Title: Small molecules identified in raw kiwi fruit (Actinidia deliciosa)

Raw kiwi fruit was frozen, extracted with ethanol and analysed by reverse-phase liquid chromatography with tandem mass spectrometry in positive ion mode. The sample belongs to a global food metabolomics survey. Compounds were named by matching fragment spectra to reference libraries, so only a small part of the fruit's chemistry is covered.

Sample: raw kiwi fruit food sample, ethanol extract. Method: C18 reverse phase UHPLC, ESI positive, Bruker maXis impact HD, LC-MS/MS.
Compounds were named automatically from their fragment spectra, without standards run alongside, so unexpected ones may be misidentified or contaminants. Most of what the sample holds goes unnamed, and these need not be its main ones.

Adenine; Citric acid; Tryptophan.

The compounds named are common primary metabolites: the organic acid citric acid, the aromatic amino acid tryptophan and the purine base adenine. Citric acid is one of the main acids that give kiwi fruit its sourness.